Dnaaf10 (Dynein axonemal assembly factor 10), Rattus norvegicus

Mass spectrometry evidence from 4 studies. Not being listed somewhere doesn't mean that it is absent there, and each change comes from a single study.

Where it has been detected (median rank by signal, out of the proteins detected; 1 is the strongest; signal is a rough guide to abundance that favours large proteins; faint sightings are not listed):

- INS-1E cells [rank 2500 of 10000 (1 study)]
- PC12 cells [rank 2200 of 3900 (1 study)]
- cultured neuronal cells [rank 3000 of 6300 (1 study)]
- frontal cortex [rank 3300 of 6700 (1 study)]

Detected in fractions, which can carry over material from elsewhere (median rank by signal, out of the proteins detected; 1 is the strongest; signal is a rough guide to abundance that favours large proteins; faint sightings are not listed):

- INS-1E cells, cytoplasm [rank 1900 of 6800 (1 study)]

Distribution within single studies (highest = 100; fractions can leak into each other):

- fractions of INS-1E cells: cytoplasm 100, whole 66, membranes 35, nucleus 32

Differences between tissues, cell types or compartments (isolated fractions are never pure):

- Rattus norvegicus INS-1E cells | membrane fraction vs total lysate | 2.3x lower (n=3)
- Rattus norvegicus INS-1E cells | nucleus vs total lysate | 2.1x lower (n=3)